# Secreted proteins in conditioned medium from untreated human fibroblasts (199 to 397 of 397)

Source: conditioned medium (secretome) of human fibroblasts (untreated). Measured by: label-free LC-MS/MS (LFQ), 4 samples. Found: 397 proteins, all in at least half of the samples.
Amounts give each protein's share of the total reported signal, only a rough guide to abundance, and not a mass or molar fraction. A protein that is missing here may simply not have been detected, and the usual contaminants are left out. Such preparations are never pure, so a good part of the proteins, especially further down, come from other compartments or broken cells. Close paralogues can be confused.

| Rank | Gene name | Protein id | Protein name | Amount (ppm) | Found in | Known location |
| --- | --- | --- | --- | --- | --- | --- |
| 199 | MDH2 | P40926 | Malate dehydrogenase, mitochondrial | 400 | 3/4 | mitochondrion |
| 200 | ALCAM | Q13740 | CD166 antigen | 380 | 4/4 | cell membrane and cell projection |
| 201 | PABPC1 | P61286 | Polyadenylate-binding protein 1 | 380 | 3/4 | cytoplasm and stress granule |
| 202 | COL4A1 | P02462 | Collagen alpha-1(IV) chain | 380 | 4/4 | secreted and extracellular space |
| 203 | MTPN | Q3T0F7 | Myotrophin | 380 | 3/4 | cytoplasm and nucleus |
| 204 | RDX | P35241 | Radixin | 370 | 4/4 | cell membrane and cytoplasm |
| 205 | DCBLD2 | Q96PD2 | Discoidin, CUB and LCCL domain-containing protein 2 | 360 | 3/4 | membrane |
| 206 | PEBP1 | P30086 | Phosphatidylethanolamine-binding protein 1 | 360 | 3/4 | cytoplasm |
| 207 | CTSD | P07339 | Cathepsin D | 360 | 4/4 | lysosome and melanosome |
| 208 | NRP2 | O60462 | Neuropilin-2 | 350 | 3/4 | membrane and secreted |
| 209 | CALU | O43852 | Calumenin | 350 | 2/4 | endoplasmic reticulum and Golgi |
| 210 | GLG1 | Q92896 | Golgi apparatus protein 1 | 350 | 3/4 | Golgi and cytoplasm |
| 211 | TXNDC5 | Q8NBS9 | Thioredoxin domain-containing protein 5 | 350 | 4/4 | endoplasmic reticulum |
| 212 | JUP | Q8SPJ1 | Junction plakoglobin | 350 | 3/4 | cell junction and adherens junction |
| 213 | YWHAE | P62261 | 14-3-3 protein epsilon | 340 | 4/4 | nucleus and cytoplasm |
| 214 | HYOU1 | Q9Y4L1 | Hypoxia up-regulated protein 1 | 340 | 3/4 | endoplasmic reticulum |
| 215 | PGAM1 | P18669 | Phosphoglycerate mutase 1 | 340 | 3/4 |  |
| 216 | SQSTM1 | Q13501 | Sequestosome-1 | 330 | 3/4 | cytoplasmic vesicle and autophagosome |
| 217 | HEXB | P07686 | Beta-hexosaminidase subunit beta | 330 | 3/4 | lysosome and cytoplasmic vesicle |
| 218 | GALNT2 | Q10471 | Polypeptide N-acetylgalactosaminyltransferase 2 | 330 | 4/4 | Golgi and secreted |
| 219 | ERP44 | Q9BS26 | Endoplasmic reticulum resident protein 44 | 320 | 3/4 | endoplasmic reticulum |
| 220 | S100A11 | P31949 | Protein S100-A11 | 320 | 3/4 | cytoplasm and nucleus |
| 221 | KPNB1 | Q14974 | Importin subunit beta-1 | 320 | 4/4 | cytoplasm and nucleus |
| 222 | MAT2A | P31153 | S-adenosylmethionine synthase isoform type-2 | 310 | 4/4 |  |
| 223 | CBX3 | Q13185 | Chromobox protein homolog 3 | 310 | 3/4 | nucleus |
| 224 | COL6A3 | P12111 | Collagen alpha-3(VI) chain | 300 | 4/4 | secreted and extracellular space |
| 225 | HNRNPF | P52597 | Heterogeneous nuclear ribonucleoprotein F | 300 | 3/4 | nucleus and nucleoplasm |
| 226 | MINPP1 | Q9UNW1 | Multiple inositol polyphosphate phosphatase 1 | 300 | 4/4 | endoplasmic reticulum and secreted |
| 227 | EIF1AX/EIF1AY | P47813 | Eukaryotic translation initiation factor 1A, X-chromosomal | 300 | 4/4 | cytoplasm |
| 228 | CDH2 | P19022 | Cadherin-2 | 300 | 3/4 | cell membrane and sarcolemma |
| 229 | NAP1L1 | P55209 | Nucleosome assembly protein 1-like 1 | 290 | 3/4 | nucleus and melanosome |
| 230 | DDX17 | Q92841 | Probable ATP-dependent RNA helicase DDX17 | 290 | 3/4 | nucleus and nucleolus |
| 231 | TBCA | O75347 | Tubulin-specific chaperone A | 290 | 3/4 | cytoplasm and cytoskeleton |
| 232 | MYH9 | P35579 | Myosin-9 | 290 | 4/4 | cytoplasm and cytoskeleton |
| 233 | ADAM9 | Q13443 | Disintegrin and metalloproteinase domain-containing protein 9 | 280 | 3/4 | cell membrane and secreted |
| 234 | SPTBN1 | Q01082 | Spectrin beta chain, non-erythrocytic 1 | 270 | 4/4 | cytoplasm and cytoskeleton |
| 235 | STMN1 | Q3T0C7 | Stathmin | 260 | 3/4 | cytoplasm and cytoskeleton |
| 236 | CHST14 | Q8NCH0 | Carbohydrate sulfotransferase 14 | 260 | 3/4 | Golgi |
| 237 | PLEC | Q15149 | Plectin | 260 | 4/4 | cytoplasm and cytoskeleton |
| 238 | TXN | P10599 | Thioredoxin | 260 | 3/4 | nucleus and cytoplasm |
| 239 | PTPRF | P10586 | Receptor-type tyrosine-protein phosphatase F | 260 | 3/4 | membrane |
| 240 | ATIC | P31939 | Bifunctional purine biosynthesis protein ATIC | 250 | 4/4 | cytoplasm and cytosol |
| 241 | PFDN1 | O60925 | Prefoldin subunit 1 | 250 | 4/4 |  |
| 242 | YBX1 | P67809 | Y-box-binding protein 1 | 250 | 4/4 | cytoplasm and nucleus |
| 243 | CDC37 | Q16543 | Hsp90 co-chaperone Cdc37 | 240 | 3/4 | cytoplasm |
| 244 | BAG3 | O95817 | BAG family molecular chaperone regulator 3 | 240 | 4/4 | nucleus and cytoplasm |
| 245 | PVRL2 | K7EKE8 | Nectin-2 | 240 | 3/4 |  |
| 246 | PA2G4 | Q9UQ80 | Proliferation-associated protein 2G4 | 240 | 2/4 | cytoplasm and nucleus |
| 247 | LTBP4 | Q8N2S1 | Latent-transforming growth factor beta-binding protein 4 | 230 | 3/4 | secreted and extracellular space |
| 248 | CCT6A | P40227 | T-complex protein 1 subunit zeta | 230 | 3/4 | cytoplasm |
| 249 | COL5A1 | P20908 | Collagen alpha-1(V) chain | 230 | 3/4 | secreted and extracellular space |
| 250 | ANOS1 | P23352 | Anosmin-1 | 230 | 4/4 | cell membrane and secreted |
| 251 | GAS6 | Q14393 | Growth arrest-specific protein 6 | 220 | 2/4 | secreted |
| 252 | AKR1B1 | P15121 | Aldo-keto reductase family 1 member B1 | 220 | 4/4 | cytoplasm |
| 253 | SF3A1 | Q15459 | Splicing factor 3A subunit 1 | 220 | 4/4 | nucleus |
| 254 | PXDN | Q92626 | Peroxidasin homolog | 220 | 3/4 | secreted and extracellular space |
| 255 | NACA | Q5E9A1 | Nascent polypeptide-associated complex subunit alpha | 220 | 2/4 | cytoplasm and nucleus |
| 256 | FSCN1 | Q16658 | Fascin | 220 | 3/4 | cytoplasm and cytosol |
| 257 | CNN3 | Q32L92 | Calponin-3 | 220 | 4/4 |  |
| 258 | GOT1 | P17174 | Aspartate aminotransferase, cytoplasmic | 210 | 3/4 | cytoplasm |
| 259 | TPM1 | P09493 | Tropomyosin alpha-1 chain | 210 | 2/4 | cytoplasm and cytoskeleton |
| 260 | PSMD4 | P55036 | 26S proteasome non-ATPase regulatory subunit 4 | 210 | 2/4 |  |
| 261 | HSP90B1 | P14625 | Endoplasmin | 210 | 3/4 | endoplasmic reticulum and sarcoplasmic reticulum lumen |
| 262 | PTGES3 | Q3ZBF7 | Prostaglandin E synthase 3 | 200 | 2/4 | cytoplasm |
| 263 | FBN2 | P35556 | Fibrillin-2 | 200 | 3/4 | secreted and extracellular space |
| 264 | LECT2 | O62644 | Leukocyte cell-derived chemotaxin-2 | 200 | 3/4 | secreted |
| 265 | PTPRK | Q15262 | Receptor-type tyrosine-protein phosphatase kappa | 200 | 3/4 | cell junction and adherens junction |
| 266 | APLP2 | Q06481 | Amyloid beta precursor like protein 2 | 190 | 2/4 | cell membrane and nucleus |
| 267 | MIF | P14174 | Macrophage migration inhibitory factor | 190 | 2/4 | secreted and cytoplasm |
| 268 | SRP9 | P49458 | Signal recognition particle 9 kDa protein | 190 | 3/4 | cytoplasm |
| 269 | PSMA6 | Q2YDE4 | Proteasome subunit alpha type-6 | 180 | 3/4 | cytoplasm and nucleus |
| 270 | RNASET2 | O00584 | Ribonuclease T2 | 180 | 4/4 | secreted and lysosome |
| 271 | LAMB1 | P07942 | Laminin subunit beta-1 | 180 | 3/4 | secreted and extracellular space |
| 272 | TUBB5/TUBB2B | Q2KJD0 | Tubulin beta-5 chain | 180 | 3/4 | cytoplasm and cytoskeleton |
| 273 | HSPA9 | Q3ZCH0 | Stress-70 protein, mitochondrial | 180 | 3/4 | mitochondrion and nucleus |
| 274 | TMSB10 | P63313 | Thymosin beta-10 | 180 | 4/4 | cytoplasm and cytoskeleton |
| 275 | RACK1 | P63244 | Small ribosomal subunit protein RACK1 | 180 | 3/4 | cell membrane and cytoplasm |
| 276 | IGFBP7 | Q16270 | Insulin-like growth factor-binding protein 7 | 180 | 3/4 | secreted |
| 277 | EZR | P15311 | Ezrin | 180 | 3/4 | apical cell membrane and cell projection |
| 278 | AKR1A1 | P14550 | Aldo-keto reductase family 1 member A1 | 180 | 3/4 | cytoplasm and cytosol |
| 279 | FUCA2 | Q9BTY2 | Plasma alpha-L-fucosidase | 180 | 2/4 | secreted |
| 280 | BDNF | P23560 | Neurotrophic factor BDNF precursor form | 170 | 2/4 | secreted |
| 281 | BTF3 | P20290 | Transcription factor BTF3 | 170 | 2/4 | cytoplasm and nucleus |
| 282 | NCL | P19338 | Nucleolin | 160 | 3/4 | nucleus and nucleolus |
| 283 | CCT8 | P50990 | T-complex protein 1 subunit theta | 160 | 2/4 | cytoplasm and cytoskeleton |
| 284 | H3C15/H3-4/H3-3A | Q71DI3 | Histone H3.2 | 160 | 2/4 | nucleus and chromosome |
| 285 | LUC7L2 | Q9Y383 | Putative RNA-binding protein Luc7-like 2 | 150 | 3/4 | nucleus and nucleoplasm |
| 286 | AGRN | O00468 | Agrin | 150 | 2/4 | secreted and extracellular space |
| 287 | BUB3 | Q1JQB2 | Mitotic checkpoint protein BUB3 | 150 | 4/4 | nucleus and chromosome |
| 288 | LRRC59 | Q96AG4 | Leucine-rich repeat-containing protein 59 | 150 | 3/4 | microsome membrane and endoplasmic reticulum |
| 289 | PPP1R10 | Q96QC0 | Serine/threonine-protein phosphatase 1 regulatory subunit 10 | 150 | 3/4 | nucleus and chromosome |
| 290 | PSAT1 | Q9Y617 | Phosphoserine aminotransferase | 150 | 4/4 |  |
| 291 | CTNNB1 | Q0VCX4 | Catenin beta-1 | 140 | 3/4 | cytoplasm and nucleus |
| 292 | ESD | P10768 | S-formylglutathione hydrolase | 140 | 2/4 | cytoplasm and cytoplasmic vesicle |
| 293 | CLU | P10909 | Clusterin | 130 | 3/4 | secreted and cytoplasm |
| 294 | TALDO1 | P37837 | Transaldolase | 130 | 3/4 | nucleus and cytoplasm |
| 295 | TPT1 | P13693 | Translationally-controlled tumor protein | 130 | 3/4 | cytoplasm |
| 296 | CPA4 | Q9UI42 | Carboxypeptidase A4 | 130 | 2/4 | secreted |
| 297 | UCHL3 | P15374 | Ubiquitin carboxyl-terminal hydrolase isozyme L3 | 130 | 4/4 | cytoplasm |
| 298 | EIF5 | P55010 | Eukaryotic translation initiation factor 5 | 130 | 3/4 | cytoplasm |
| 299 | RRBP1 | Q9P2E9 | Ribosome-binding protein 1 | 120 | 4/4 | endoplasmic reticulum |
| 300 | UGDH | O60701 | UDP-glucose 6-dehydrogenase | 120 | 3/4 |  |
| 301 | RAD23B | P54727 | UV excision repair protein RAD23 homolog B | 120 | 2/4 | nucleus and cytoplasm |
| 302 | PCNA | Q3ZBW4 | Proliferating cell nuclear antigen | 120 | 2/4 | nucleus |
| 303 | CALD1 | Q05682 | Caldesmon | 120 | 2/4 | cytoplasm and cytoskeleton |
| 304 | CCT3 | P49368 | T-complex protein 1 subunit gamma | 110 | 3/4 | cytoplasm |
| 305 | GRB2 | P62993 | Growth factor receptor-bound protein 2 | 110 | 2/4 | nucleus and cytoplasm |
| 306 | SF3B2 | Q13435 | Splicing factor 3B subunit 2 | 110 | 2/4 | nucleus |
| 307 | MAT2B | Q9NZL9 | Methionine adenosyltransferase 2 subunit beta | 110 | 3/4 |  |
| 308 | CHST11 | Q9NPF2 | Carbohydrate sulfotransferase 11 | 110 | 2/4 | Golgi |
| 309 | PCMT1 | P22061 | Protein-L-isoaspartate(D-aspartate) O-methyltransferase | 110 | 2/4 | cytoplasm and cytosol |
| 310 | PUF60 | Q2HJG2 | Poly(U)-binding-splicing factor PUF60 | 110 | 3/4 | nucleus |
| 311 | SPTAN1 | Q13813 | Spectrin alpha chain, non-erythrocytic 1 | 100 | 4/4 | cytoplasm and cytoskeleton |
| 312 | PAFAH1B1 | P43034 | Platelet-activating factor acetylhydrolase IB subunit beta | 100 | 2/4 | cytoplasm and cytoskeleton |
| 313 | CACYBP | Q9HB71 | Calcyclin-binding protein | 100 | 3/4 | nucleus and cytoplasm |
| 314 | MYL12A/MYL12B/MYL9 | P19105 | Myosin regulatory light chain 12A | 100 | 2/4 |  |
| 315 | SCG2 | P13521 | Secretogranin-2 | 100 | 2/4 | secreted |
| 316 | SEPTIN11 | A2VE99 | Septin-11 | 97 | 2/4 | cytoplasm and cytoskeleton |
| 317 | IGF2 | P07456 | Insulin-like growth factor 2 | 97 | 2/4 | secreted |
| 318 | MFGE8 | Q08431 | Lactadherin | 92 | 3/4 | membrane and secreted |
| 319 | FABP3 | P10790 | Fatty acid-binding protein, heart | 92 | 3/4 | cytoplasm and mitochondrion |
| 320 | ARPC4 | Q148J6 | Actin-related protein 2/3 complex subunit 4 | 91 | 3/4 | cytoplasm and cytoskeleton |
| 321 | PFDN2 | Q9UHV9 | Prefoldin subunit 2 | 88 | 3/4 | nucleus and cytoplasm |
| 322 | TGFB2 | P61812 | Transforming growth factor beta-2 proprotein | 86 | 2/4 | secreted and extracellular space |
| 323 | RANGAP1 | P46060 | Ran GTPase-activating protein 1 | 85 | 2/4 | cytoplasm and nucleus |
| 324 | VAPA | Q9P0L0 | Vesicle-associated membrane protein-associated protein A | 84 | 3/4 | endoplasmic reticulum and cell membrane |
| 325 | PDCD5 | O14737 | Programmed cell death protein 5 | 83 | 3/4 |  |
| 326 | SERBP1 | Q8NC51 | SERPINE1 mRNA-binding protein 1 | 83 | 2/4 | cytoplasm and nucleus |
| 327 | HMGB2 | P40673 | High mobility group protein B2 | 80 | 2/4 | nucleus and chromosome |
| 328 | SRSF7 | Q3T106 | Serine/arginine-rich splicing factor 7 | 80 | 3/4 | nucleus and cytoplasm |
| 329 | SRPX2 | Q5EA25 | Sushi repeat-containing protein SRPX2 | 79 | 3/4 | secreted and cytoplasm |
| 330 | TPM4 | P67936 | Tropomyosin alpha-4 chain | 78 | 2/4 | cytoplasm and cytoskeleton |
| 331 | HSPA4 | P34932 | Heat shock 70 kDa protein 4 | 76 | 2/4 | cytoplasm |
| 332 | NPM1 | P06748 | Nucleophosmin | 75 | 2/4 | nucleus and nucleolus |
| 333 | LAMA4 | Q16363 | Laminin subunit alpha-4 | 75 | 2/4 | secreted and extracellular space |
| 334 | PLAUR | Q03405 | Urokinase plasminogen activator surface receptor | 75 | 2/4 | cell membrane and cell projection |
| 335 | HNRNPM | P52272 | Heterogeneous nuclear ribonucleoprotein M | 74 | 2/4 | nucleus and nucleolus |
| 336 | PDLIM7 | Q9NR12 | PDZ and LIM domain protein 7 | 72 | 3/4 | cytoplasm and cytoskeleton |
| 337 | SLC3A2 | P08195 | Amino acid transporter heavy chain SLC3A2 | 72 | 3/4 | apical cell membrane and cell membrane |
| 338 | SLK | Q9H2G2 | STE20-like serine/threonine-protein kinase | 71 | 2/4 | cytoplasm |
| 339 | SEPTIN7 | Q6Q137 | Septin-7 | 70 | 2/4 | cytoplasm and chromosome |
| 340 | SEC13 | P55735 | Protein SEC13 homolog | 69 | 2/4 | cytoplasmic vesicle and copii-coated vesicle membrane |
| 341 | PRDX5 | P30044 | Peroxiredoxin-5, mitochondrial | 69 | 2/4 | mitochondrion and cytoplasm |
| 342 | FLNC | Q14315 | Filamin-C | 68 | 3/4 | cytoplasm and membrane |
| 343 | CFAP44 | H0Y896 | Cilia- and flagella-associated protein 44 | 68 | 2/4 |  |
| 344 | NONO | Q15233 | Non-POU domain-containing octamer-binding protein | 68 | 2/4 | nucleus and nucleolus |
| 345 | NRCAM | Q92823 | Neuronal cell adhesion molecule | 66 | 2/4 | cell membrane and cell projection |
| 346 | HNRNPH3 | P31942 | Heterogeneous nuclear ribonucleoprotein H3 | 64 | 3/4 | nucleus |
| 347 | LRP1 | Q07954 | Prolow-density lipoprotein receptor-related protein 1 | 63 | 3/4 | cell membrane and membrane |
| 348 | ERP29 | P30040 | Endoplasmic reticulum resident protein 29 | 62 | 3/4 | endoplasmic reticulum and melanosome |
| 349 | PDAP1 | Q13442 | 28 kDa heat- and acid-stable phosphoprotein | 61 | 2/4 |  |
| 350 | HSPA13 | Q2TBX4 | Heat shock 70 kDa protein 13 | 61 | 2/4 | microsome and endoplasmic reticulum |
| 351 | DDX5 | P17844 | Probable ATP-dependent RNA helicase DDX5 | 60 | 2/4 | nucleus and nucleolus |
| 352 | RBM39 | Q14498 | RNA-binding protein 39 | 59 | 3/4 | nucleus |
| 353 | TCP1 | P17987 | T-complex protein 1 subunit alpha | 56 | 2/4 | cytoplasm and cytosol |
| 354 | PKP1 | Q28161 | Plakophilin-1 | 56 | 2/4 | nucleus and cytoplasm |
| 355 | SPOCK1 | Q08629 | Testican-1 | 55 | 2/4 | secreted and extracellular space |
| 356 | SUMO1 | Q5E9D1 | Small ubiquitin-related modifier 1 | 54 | 2/4 | nucleus and cytoplasm |
| 357 | LUC7L3 | Q3SX41 | Luc7-like protein 3 | 54 | 2/4 | nucleus |
| 358 | CTSA | P10619 | Lysosomal protective protein | 53 | 2/4 | lysosome |
| 359 | B4GALT4 | O60513 | Beta-1,4-galactosyltransferase 4 | 53 | 2/4 | Golgi and secreted |
| 360 | SKP1 | Q3ZCF3 | S-phase kinase-associated protein 1 | 52 | 2/4 |  |
| 361 | EFHD2 | Q96C19 | EF-hand domain-containing protein D2 | 51 | 2/4 | membrane raft |
| 362 | EIF2S2 | P20042 | Eukaryotic translation initiation factor 2 subunit 2 | 51 | 2/4 | cytoplasm and cytosol |
| 363 | OIT3 | Q29RU2 | Oncoprotein-induced transcript 3 protein | 51 | 3/4 | nucleus |
| 364 | PSMA7/PSMA8 | O14818 | Proteasome subunit alpha type-7 | 49 | 2/4 | cytoplasm and nucleus |
| 365 | LSM2 | Q9Y333 | U6 snRNA-associated Sm-like protein LSm2 | 48 | 3/4 | nucleus |
| 366 | GNB1 | P62873 | Guanine nucleotide-binding protein G(I)/G(S)/G(T) subunit beta-1 | 45 | 2/4 |  |
| 367 | PAFAH1B3 | Q15102 | Platelet-activating factor acetylhydrolase IB subunit alpha1 | 44 | 3/4 | cytoplasm |
| 368 | RBBP4 | Q3MHL3 | Histone-binding protein RBBP4 | 42 | 2/4 | nucleus and chromosome |
| 369 | COL2A1 | P02459 | Collagen alpha-1(II) chain | 40 | 2/4 | secreted and extracellular space |
| 370 | PDCD6 | O75340 | Programmed cell death protein 6 | 40 | 3/4 | endoplasmic reticulum and cytoplasmic vesicle |
| 371 | IL4I1 | Q96RQ9 | L-amino-acid oxidase | 38 | 2/4 | secreted and lysosome |
| 372 | RAB1B/RAB1C/RAB1A | Q9H0U4 | Ras-related protein Rab-1B | 37 | 2/4 | cytoplasm and membrane |
| 373 | KIF5B | P33176 | Kinesin-1 heavy chain | 37 | 2/4 | cytoplasm and cytoskeleton |
| 374 | TES | Q9UGI8 | Testin | 36 | 2/4 | cytoplasm and cell junction |
| 375 | ADH5 | P11766 | Alcohol dehydrogenase class-3 | 35 | 2/4 | cytoplasm |
| 376 | UBA1 | P22314 | Ubiquitin-like modifier-activating enzyme 1 | 35 | 3/4 | cytoplasm and mitochondrion |
| 377 | VASN | Q6EMK4 | Vasorin | 34 | 2/4 | membrane and secreted |
| 378 | NELL2 | Q99435 | Protein kinase C-binding protein NELL2 | 34 | 2/4 | secreted |
| 379 | SRRM1 | Q8IYB3 | Serine/arginine repetitive matrix protein 1 | 33 | 2/4 | nucleus |
| 380 | NOMO1/NOMO3/NOMO2 | Q15155 | BOS complex subunit NOMO1 | 32 | 2/4 | endoplasmic reticulum |
| 381 | MET | P08581 | Hepatocyte growth factor receptor | 31 | 2/4 | membrane and secreted |
| 382 | SF1 | Q15637 | Splicing factor 1 | 28 | 2/4 | nucleus |
| 383 | PDIA6 | Q15084 | Protein disulfide-isomerase A6 | 27 | 2/4 | endoplasmic reticulum and cell membrane |
| 384 | RPS8 | Q5E958 | Small ribosomal subunit protein eS8 | 26 | 2/4 | cytoplasm and membrane |
| 385 | HDGF | P51858 | Hepatoma-derived growth factor | 26 | 2/4 | nucleus and cytoplasm |
| 386 | ASPH | Q12797 | Aspartyl/asparaginyl beta-hydroxylase | 25 | 2/4 | endoplasmic reticulum and sarcoplasmic reticulum membrane |
| 387 | TUBA4A | P81948 | Tubulin alpha-4A chain | 24 | 2/4 | cytoplasm and cytoskeleton |
| 388 | LAMA5 | O15230 | Laminin subunit alpha-5 | 23 | 2/4 | secreted and extracellular space |
| 389 | LYG2 | Q86SG7 | Lysozyme g-like protein 2 | 23 | 2/4 | secreted |
| 390 | P3H1 | Q32P28 | Prolyl 3-hydroxylase 1 | 22 | 2/4 | endoplasmic reticulum and secreted |
| 391 | AK2 | P54819 | Adenylate kinase 2, mitochondrial | 21 | 2/4 | mitochondrion |
| 392 | HSPG2 | P98160 | Basement membrane-specific heparan sulfate proteoglycan core protein | 20 | 2/4 | secreted and extracellular space |
| 393 | SRSF11 | Q05519 | Serine/arginine-rich splicing factor 11 | 20 | 2/4 | nucleus |
| 394 | PPME1 | Q9Y570 | Protein phosphatase methylesterase 1 | 17 | 2/4 |  |
| 395 | GLB1L | Q6UWU2 | Beta-galactosidase-1-like protein | 12 | 2/4 | secreted |
| 396 | TUFM | P49411 | Elongation factor Tu, mitochondrial | 12 | 2/4 | mitochondrion |
| 397 | NUCKS1 | Q9H1E3 | Nuclear ubiquitous casein and cyclin-dependent kinase substrate 1 | 11 | 3/4 | nucleus and chromosome |